Title: LSM7 homolog, U6 small nuclear RNA and mRNA degradation associated (LSM7), Gallus gallus

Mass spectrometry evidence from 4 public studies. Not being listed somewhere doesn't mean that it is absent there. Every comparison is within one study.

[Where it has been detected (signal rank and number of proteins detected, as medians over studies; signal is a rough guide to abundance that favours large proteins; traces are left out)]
• liver; rank 1800 of 5300 (1 study)
• brain; rank 2000 of 6300 (1 study)
• DT40 cells; rank 2000 of 5100 (2 studies, 1500 to 2600)